Homo sapiens Amphiphysin (AMPH)

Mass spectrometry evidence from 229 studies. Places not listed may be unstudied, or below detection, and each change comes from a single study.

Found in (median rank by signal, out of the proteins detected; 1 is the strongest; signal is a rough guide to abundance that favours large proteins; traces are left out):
premotor cortex — #100 of 3700 (1 study)
motor cortex — #110 of 3000 (1 study)
frontal cortex — #120 of 3500 (6 studies, 69 to 290)
temporal cortex — #150 of 4800 (2 studies, 120 to 180)
dorsolateral prefrontal cortex — #120 of 2800 (1 study)
hippocampus — #170 of 4100 (4 studies, 150 to 600)
middle temporal gyrus — #150 of 3200 (1 study)
cerebral cortex — #210 of 5500 (5 studies, 90 to 430)
sensorimotor cortex — #170 of 3200 (1 study)
hippocampal graft (Homo sapiens with Mus musculus) — #300 of 7600 (1 study)
prefrontal cortex — #140 of 1600 (3 studies, 97 to 180)
brain — #250 of 3800 (7 studies, 190 to 1000)
occipital cortex — #250 of 3800 (1 study)
dentate gyrus — #330 of 4900 (1 study)
parietal cortex — #300 of 3700 (1 study)
amygdala — #220 of 1700 (1 study)
temporal lobe — #400 of 3800 (1 study)
white matter — #300 of 2000 (6 studies, 100 to 400)
CA1 region of hippocampus — #510 of 5300 (1 study)
entorhinal cortex — #510 of 4800 (1 study)
meninges — #380 of 2400 (1 study)
cerebellum — #480 of 3700 (5 studies, 220 to 810)
perirhinal cortex — #560 of 4900 (1 study)
substantia nigra — #480 of 3200 (4 studies, 280 to 740)
spinal cord — #250 of 820 (1 study)
iPSC-derived neuronal cells — #760 of 7600 (1 study)
brain parenchyma — #240 of 570 (1 study)
cortical organoids — #700 of 4900 (3 studies, 460 to 860)
cerebellar cortex — #350 of 1100 (2 studies, 180 to 520)
olfactory bulb — #600 of 3000 (2 studies, 270 to 930)
cerebral arteries — #230 of 430 (1 study)
medulloblastoma tumor — #1000 of 8300 (1 study)
glioblastoma tumor — #700 of 3100 (1 study)
Purkinje cells — #790 of 3400 (1 study)
iPSC-derived neural cells — #1200 of 8300 (1 study)
subplate — #400 of 830 (1 study)
retina — #880 of 4100 (2 studies, 590 to 1200)
COR-L24 cells — #1300 of 8500 (1 study)
induced neurons — #1200 of 5900 (5 studies, 940 to 2300)
brainstem — #970 of 4000 (1 study)
medulla oblongata — #850 of 2900 (1 study)
iPSC-derived cortical neurons — #1200 of 5500 (2 studies, 75 to 2300)
iPSC-derived midbrain dopaminergic neurons — #1400 of 6800 (2 studies, 1200 to 1600)
neural retina — #480 of 810 (1 study)
urine — #810 of 2200 (3 studies, 710 to 1700)
cerebellar white matter — #520 of 890 (1 study)
medulloblastoma — #1500 of 7700 (2 studies, 1000 to 2100)
cortical neurons — #830 of 2200 (1 study)
high-grade glioma — #1300 of 4600 (1 study)
midbrain organoids — #1300 of 4400 (2 studies, 430 to 2200)
iPSC-derived dopaminergic neurons — #1900 of 8800 (1 study)
iPSC-derived neurons — #1800 of 7500 (4 studies, 1400 to 2200)
GAMG cells — #1700 of 7000 (2 studies, 1600 to 1900)
pluripotent stem cell-derived neurons — #1400 of 4100 (1 study)
dental pulp stem cells — #1500 of 4400 (1 study)
embryoid bodies — #1900 of 7200 (1 study)
cerebral organoids — #1900 of 6500 (6 studies, 790 to 3200)
TT cells — #2200 of 8100 (1 study)
iPSC-derived astrocytes (Homo sapiens with JC polyomavirus) — #2100 of 7600 (1 study)
differentiated neurons — #1400 of 3200 (1 study)
pheochromocytoma cells — #1500 of 3600 (1 study)
glioblastoma cells — #2100 of 6800 (4 studies, 500 to 4000)
LM2 cells — #2300 of 7400 (1 study)
neurons — #2100 of 5800 (1 study)
NCH82 cells — #1400 of 2600 (1 study)
neural progenitor cells — #2400 of 7300 (3 studies, 1900 to 3300)
SNU-423 cells — #2300 of 6600 (1 study)
pancreatic islets — #2400 of 6900 (1 study)
DAOY cells — #2300 of 5900 (2 studies, 1900 to 2800)
neural stem cells — #2800 of 8400 (2 studies, 2700 to 2800)
RCC4 cells — #2400 of 6300 (1 study)
MRC-5 cells (Homo sapiens with Simian adenovirus Y25 with Severe acute respiratory syndrome coronavirus 2) — #2400 of 5900 (1 study)
vertebra — #2400 of 5700 (1 study)
CaOV3 cells — #2200 of 5000 (1 study)
U2OS cells — #2700 of 7000 (10 studies, middle half 1800 to 3100)
pancreatic neuroendocrine neoplasm — #2700 of 7000 (1 study)
differentiated neural progenitor cells — #2500 of 5900 (1 study)
MelJuSo cells — #2600 of 6700 (1 study)
IMR-32 cells — #1800 of 3200 (1 study)
telencephalic organoids — #2500 of 5900 (1 study)
skin fibroblasts — #2400 of 5000 (4 studies, 1200 to 4100)
SaOS-2 cells — #2800 of 7000 (1 study)
1BR3-hTERT cells — #2900 of 7400 (1 study)
double-positive cells — #2600 of 5800 (1 study)
giant cell tumor of bone cells — #2900 of 7000 (1 study)
skull — #2500 of 5100 (1 study)
glioma stem cells — #3300 of 8500 (2 studies, 3000 to 3500)
MRC-5 cells — #2800 of 5900 (1 study)
foreskin fibroblasts — #3100 of 7200 (1 study)
KGN cells — #2200 of 3500 (1 study)
cultured adipocytes — #2900 of 6000 (1 study)
U-87 MG cells — #3300 of 7900 (2 studies, 3000 to 3700)
dermal fibroblasts — #2800 of 5400 (4 studies, 2300 to 3200)
induced pluripotent stem cells — #3400 of 7800 (7 studies, 1800 to 6400)
Hs 578T cells — #2900 of 5600 (2 studies, 2300 to 3500)
brain organoids (Homo sapiens with Oropouche virus) — #2800 of 5200 (1 study)
SK-OV-3 cells — #2700 of 4900 (1 study)
LPS141 cells — #3200 of 6600 (1 study)
neuroepithelial stem cells — #2200 of 3200 (1 study)
ERα-CALUX cells — #2700 of 4700 (1 study)
osteosarcoma cells — #3300 of 7100 (1 study)
embryonic stem cells — #3800 of 9300 (2 studies, 3700 to 4000)
lung — #3800 of 8800 (1 study)
pelvis — #3100 of 5400 (1 study)
TIG-3 cells — #3400 of 6700 (1 study)
mesenchymal stem cells — #3300 of 6300 (1 study)
ARPE-19 cells — #3900 of 8300 (1 study)
143B cells — #2900 of 4500 (1 study)
MDA-MB-231 cells — #3000 of 4900 (3 studies, 2700 to 3400)
HFFF-TERT fibroblasts (Homo sapiens with Human betaherpesvirus 5) — #3900 of 7800 (1 study)
tumor pericytes — #3300 of 5600 (1 study)
HEK293T cells — #4000 of 8000 (10 studies, middle half 3700 to 4600)
breast — #3900 of 7300 (1 study)
HFFF2 cells — #3800 of 6700 (1 study)
anterior lens capsule — #3500 of 5500 (1 study)
osteoblasts — #3900 of 7100 (1 study)
LGG275 astrocytoma cells — #3400 of 5300 (1 study)
MAST109 cells — #4400 of 8700 (1 study)
skin — #3500 of 5400 (1 study)
Ishikawa cells — #4100 of 6800 (1 study)
Hep3B2.1-7 cells — #4000 of 6600 (1 study)
breast tumor — #4100 of 6700 (1 study)
stem cell-derived cerebral organoids — #3800 of 5600 (1 study)
HFFF2 cells (Homo sapiens with Human betaherpesvirus 5) — #4300 of 6800 (1 study)
hESC-derived organoids — #4500 of 7200 (1 study)
bone marrow mesenchymal stem cells — #4600 of 7100 (1 study)
HEK293 Flp-In cells — #5100 of 8400 (1 study)
Mast97 cells — #5400 of 8700 (1 study)
NCI-H660 cells — #5600 of 9500 (1 study)
HFFF-TERT fibroblasts (Homo sapiens with human cytomegalovirus) — #5000 of 7300 (1 study)
HEK293 cells — #5300 of 7700 (7 studies, 2900 to 7000)
SK-MEL-28 cells — #6400 of 11000 (1 study)
HUVEC — #5700 of 8500 (3 studies, 1400 to 6000)
1321N1 cells — #6700 of 11000 (1 study)

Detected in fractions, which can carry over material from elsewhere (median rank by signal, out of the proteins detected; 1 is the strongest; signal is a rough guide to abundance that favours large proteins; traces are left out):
hippocampus, lysis buffer extract — #59 of 4300 (1 study)
hippocampus, RIPA buffer extract — #79 of 4200 (1 study)
hippocampus, extracellular vesicles — #54 of 870 (1 study)
brain, total lysate — #70 of 1100 (1 study)
white matter, extracellular vesicles — #190 of 3500 (1 study)
cerebral cortex, synaptosomes — #99 of 840 (1 study)
cerebral cortex, synaptoneurosomes — #250 of 5400 (1 study)
prefrontal cortex, extracellular vesicles — #110 of 820 (1 study)
frontal cortex, aggregate-depleted supernatant — #180 of 1500 (1 study)
caudate nucleus, extracellular vesicles — #140 of 840 (1 study)
frontal cortex, sarkosyl-insoluble fraction — #130 of 720 (1 study)
prefrontal cortex, large extracellular vesicles — #120 of 620 (1 study)
frontal cortex, high-speed pellet — #180 of 1100 (1 study)
retina, RIPA buffer extract — #390 of 4600 (1 study)
retina, lysis buffer extract — #420 of 4400 (1 study)
brain microvessels, microvessels — #270 of 1600 (1 study)
brain, extracellular vesicles — #330 of 2400 (2 studies, 250 to 410)
Brodmann area 39 cortex, sarkosyl-insoluble fraction — #240 of 1200 (1 study)
brain, sarkosyl-insoluble fraction — #470 of 2500 (1 study)
angular gyrus, Sarkosyl-soluble fraction — #600 of 4000 (1 study)
cerebral cortex, microvessels — #760 of 6100 (1 study)
iPSC-derived motor neurons, synaptosomes — #620 of 3300 (1 study)
spinal cord, synaptoneurosomes — #910 of 5500 (1 study)
angular gyrus, sarkosyl-insoluble fraction — #1300 of 7500 (1 study)

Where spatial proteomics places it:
cytosol — HEK293 cells, SGBS adipocytes, SGBS preadipocytes
nucleus (UniProt gives cytoplasmic vesicle and secretory vesicle) — U2OS cells

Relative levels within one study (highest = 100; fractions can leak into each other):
pleura cancer cell lines 100, central nervous system cancer cell lines 78, bone cancer cell lines 26, liver cancer cell lines 22, down to biliary tract cancer cell lines 6
MDA-MB-157 cells 100, SUM149PT cells 22, HCC1143 cells 13, BT-20 cells 12, down to HCC38 cells 10
cortical neurons 100, neural progenitor cells 44
embryoid bodies 100, foreskin fibroblasts 58, induced pluripotent stem cells 55
COR-L24 cells 100, TT cells 55, SU.86.86 cells 1
spinal cord 100, subplate 78, cerebellar white matter 52, cerebellar cortex 45
U2OS cells 100, HEK293T cells 31, RPE1 cells 7, HCT116 cells 3
PH5CH hepatocytes 100, Huh7 cells 15, SNU-387 cells 14, HuH-6 cells 9, down to HepG2 cells 1
LPS141 cells 100, SK-MEL-2 cells 18, SK-MEL-147 cells 16, MCF7 cells 10
GAMG cells 100, U2OS cells 50, RKO cells 8, LNCaP cells 7, down to Jurkat cells 2
PH5CM-LTb1 cells 100, PH5CH-LTm cells 46, PH5CH cells 42, Huh7 cells 6, down to HepG2 cells 1
fractions of neural stem cells: cytosol 100, whole 81, nucleus 26

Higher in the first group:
osteogenic induction for 14 days vs growth medium (day 0), mock control cells [human ASC/TERT1 adipose-derived mesenchymal stem cells carrying an empty vector]: 8.2x (n=3)
osteogenic induction for 14 days vs growth medium (day 0), control shRNA cells [human ASC/TERT1 adipose-derived mesenchymal stem cells carrying a control shRNA vector]: 5.6x (n=3)
day 25 vs day 0 of differentiation [human cerebral organoids derived from stem cells]: 1.3x (n=4)
day 43 vs day 0 of differentiation [human cerebral organoids derived from stem cells]: 1.7x (n=4)
day 70 vs day 0 of differentiation [human cerebral organoids derived from stem cells]: 2.4x (n=4)
day 120 vs day 0 of differentiation [human cerebral organoids derived from stem cells]: 2.6x (n=4)
neurons vs neural progenitor cells [cortical neurons differentiated from human induced pluripotent stem cells vs neural progenitor cells differentiated from human induced pluripotent stem cells]: 2.2x (n=6)
cortical organoids (IDMA medium) vs undifferentiated iPSCs [10-week cortical organoids differentiated from human induced pluripotent stem cells vs human induced pluripotent stem cells (UCLiOO017-A-1 line)]: 7.6x (n=3)
cortical organoids (BrainPhys medium) vs undifferentiated iPSCs [10-week cortical organoids differentiated from human induced pluripotent stem cells vs human induced pluripotent stem cells (UCLiOO017-A-1 line)]: 5.8x (n=3)
Plasmax vs DMEM culture medium [human CRL-1620 brain cancer cells]: 1.8x (n=3)
14 days of differentiation (PBS) vs undifferentiated [human neural stem cells differentiated in culture for 14 days vs human neural stem cells in culture]: 2.8x (n=3)
30 days of differentiation vs undifferentiated stem cells [human neocortex-derived neuroepithelial stem cell cultures]: 2.9x (n=3)
rosiglitazone vs solvent control [adipocytes differentiated in culture from stromal vascular fraction cells of human subcutaneous adipose tissue]: 1.7x (n=7)
embryoid bodies vs iPSCs [embryoid bodies differentiated from human hi12 iPSCs vs human hi12 induced pluripotent stem cells]: 1.8x (n=3)
embryoid body differentiation vs undifferentiated stem cells [embryoid bodies differentiated from human H9 embryonic stem cells vs human H9 embryonic stem cells]: 1.5x (n=3)
5 µM FRB44 vs untreated [patient-derived GNS166 glioma stem cells cultured as adherent neural stem cell cultures]: 1.8x (n=4)
replicative senescent vs proliferative [NP-40-insoluble fraction of human IMR90 lung fibroblasts]: 1.5x (n=4)
replicative senescence vs proliferative cells [human IMR90 lung fibroblasts]: 1.5x (n=4)
Ngn2-induced neurons (18 days) vs hiPSCs [human hiPSC-derived Ngn2-induced neurons vs human hiPSCs]: 12x (n=2)
day 2 vs day 0 of neuronal differentiation [H9 human embryonic stem cells differentiating into induced neurons by NGN2 induction]: 2x (n=2)
day 4 vs day 0 of neuronal differentiation [H9 human embryonic stem cells differentiating into induced neurons by NGN2 induction]: 2.2x (n=2)
day 6 vs day 0 of neuronal differentiation [H9 human embryonic stem cells differentiating into induced neurons by NGN2 induction]: 3.1x (n=2)
day 8 vs day 0 of neuronal differentiation [H9 human embryonic stem cells differentiating into induced neurons by NGN2 induction]: 4.1x (n=2); this study has 2 more such comparisons
day 15 vs day 9 of differentiation [human iPSC-derived NGN2-induced glial-free excitatory neurons (igNeurons) differentiated from iPSCs]: 1.8x (n=3)
day 40 neurons vs undifferentiated iPSCs [human iPSC-derived NGN2-induced glial-free excitatory neurons (igNeurons) differentiated from iPSCs]: 5.6x (n=3)
day 7 of neuronal induction vs undifferentiated iPSCs [human iPSC-derived cells carrying doxycycline-inducible NGN2, cultured feeder-free]: 4.6x (n=3)
day 14 of neuronal induction vs undifferentiated iPSCs [human iPSC-derived cells carrying doxycycline-inducible NGN2, cultured feeder-free]: 7.9x (n=3)
day 60 vs day 5 of maturation, cTnC D65A mutant [human iPSC-derived cardiomyocytes]: 3.2x (n=3)
day 3 of neuronal differentiation vs undifferentiated iPSCs [human KOLF2.1J iPSCs differentiated into neurons in culture]: 2x (n=5)
day 7 of neuronal differentiation vs undifferentiated iPSCs [human KOLF2.1J iPSCs differentiated into neurons in culture]: 2.5x (n=5)
day 10 of neuronal differentiation vs undifferentiated iPSCs [human KOLF2.1J iPSCs differentiated into neurons in culture]: 5.8x (n=5)
day 14 of neuronal differentiation vs undifferentiated iPSCs [human KOLF2.1J iPSCs differentiated into neurons in culture]: 9.2x (n=5); this study has 2 more such comparisons
day 15 of differentiation vs day 0, wild type [human LUHMES cells differentiated towards neurons in culture]: quantified only in WT day 15 (n=3)
radioresistant vs parental (radiosensitive) [human MDA-MB-231 triple-negative breast cancer cells]: 1.8x (n=3)
day 3 vs day 0 of neuronal induction, 2D culture [human ReNcell neural stem cells differentiated into neurons]: 1.5x (n=2)
day 8 vs day 0 of neuronal induction, 2D culture [human ReNcell neural stem cells differentiated into neurons]: 1.8x (n=2)
day 18 vs day 0 of neuronal induction, 2D culture [human ReNcell neural stem cells differentiated into neurons]: 1.4x (n=2)
40 nM bis-HTE-dd-cGAMP for 18 h vs untreated [human THP-1 monocytic cells]: quantified only in bis-HTE-dd-cGAMP (n=4)
CKD stage 5 vs healthy controls [urine of adult people]: 2.4x (n=6)

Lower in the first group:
triple-negative breast tumor vs matched adjacent non-tumor tissue [surgically resected breast tissue from patients with triple-negative breast cancer]: 1.7x (n=9)
development group (neonates and infants) vs children and adults [brain microvessels isolated from post-mortem human cortex]: 3.1x (n=10)
subarachnoid hemorrhage vs control [cerebrospinal fluid from human patients]: 1.8x (n=4)
embryoid body differentiation vs undifferentiated stem cells [embryoid bodies differentiated from human HS980 embryonic stem cells vs human HS980 embryonic stem cells]: 1.8x (n=3)
NDUFB10 knockout vs wild type [human HEK293T cells]: quantified only in wild type (n=3)
narciclasine (24 h) vs DMSO [human HMC3 microglial cells]: 2.1x (n=3)
Torin2 (24 h) vs DMSO [human HMC3 microglial cells]: 3.1x (n=3)
Inflachromene (5 days) vs untreated [proliferative early-passage human IMR90 lung fibroblasts]: 1.6x (n=3)
iPSC 201B7 vs parental dermal fibroblasts [human induced pluripotent stem cells 201B7 vs human dermal fibroblasts HDF1388 in culture]: 3.6x (n=3)
day 120 vs day 40 in hSYN1::dTomato+ neurons [hSYN1::dTomato-positive cells FACS-sorted from telencephalic organoids grown from human H9 dual reporter stem cells]: 1.9x (n=3)
10 µM TBBPA vs DMSO (8 days) [in vitro differentiated human SGBS adipocytes]: 2.7x (n=4)
10 µM TCBPA vs DMSO (8 days) [in vitro differentiated human SGBS adipocytes]: 1.7x (n=4)
CDS2 knockout vs control sgRNA [human SK-MEL-2 melanoma cells]: 2.5x (n=4)
semantic dementia vs non-demented controls [laser-microdissected grey matter of temporal cortex from human post-mortem brain]: 1.5x (n=22)
1 mM glyoxal (48 h) vs untreated [primary human umbilical vein endothelial cells (HUVEC)]: 1.5x (n=4)
etoposide-resistant WERI-ETOR vs parental WERI-RB1 [human WERI-RB1 retinoblastoma cells]: 7.2x (n=5)

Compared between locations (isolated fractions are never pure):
density fraction 7 (mitochondria-enriched EVs) vs fraction 4 (endo-lysosomal-enriched EVs) [extracellular vesicles isolated by density gradient from postmortem brain tissue of individuals with Alzheimer's disease]: 2x lower (n=8)
density fraction 8 vs fraction 1 [extracellular vesicles isolated by density gradient from postmortem brain tissue of individuals with Alzheimer's disease]: 2.7x lower (n=5)
isolated cerebral vessels vs bulk cortical tissue [cortical brain tissue of healthy adult humans]: 12x lower (n=4)
cultured fibroblasts vs cultured keratinocytes [Homo sapiens]: quantified only in fibroblasts (n=5)
microsomes vs cell lysate [human HEK293T cells expressing cleavable epitope-tagged REEP5]: 1.8x lower (n=3)
HepG2 cells vs PH5CH hepatocytes [Homo sapiens]: 170x lower (n=3)
HLE cells vs PH5CH hepatocytes [Homo sapiens]: 22x lower (n=3)
neurites vs somata, wild-type ZNF804A [Homo sapiens iPSC-derived cortical neurons]: 1.7x higher (n=5)
KURAMOCHI vs CAOV3 cells [Homo sapiens]: quantified only in CAOV3 (n=6)
nucleus vs whole cell input [human neural stem cells]: 3.1x lower (n=4)
nucleus vs cytosol [human neural stem cells]: 3.8x lower (n=4)
hSYN1::dTomato+ neurons vs SOX2::EGFP+ progenitors at day 40 [Homo sapiens]: 1.8x higher (n=3)
hSYN1::dTomato+ neurons vs SOX2::EGFP+ progenitors at day 60 [Homo sapiens]: 1.9x higher (n=3)
islets vs exocrine tissue, non-pregnant [Homo sapiens]: 3.8x higher (n=6)
spinal cord vs cerebral cortex [formalin-fixed paraffin-embedded mid-gestation human fetal brain tissue (14-16 gestational weeks)]: 2.8x higher (n=6)
subacromial bursa vs supraspinatus tendon [Homo sapiens]: 1.8x lower (n=7)
white matter vs cortex in control brain [laser-microdissected formalin-fixed post-mortem human brain tissue]: 1.9x lower (n=3)

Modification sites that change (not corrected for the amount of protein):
S262 phosphorylation (P49418): 10% serum (10 min) vs untreated [human cardiac myocytes (HCM) in culture]: 5.7x lower (n=4)
S268 phosphorylation (P49418): 10% serum (10 min) vs untreated [human cardiac myocytes (HCM) in culture]: 1.9x lower (n=4)
S506 phosphorylation (P49418): 10% serum (10 min) vs untreated [human cardiac myocytes (HCM) in culture]: 6.1x lower (n=4)
T260 phosphorylation (P49418): 10% serum (10 min) vs untreated [human cardiac myocytes (HCM) in culture]: 5.6x lower (n=4)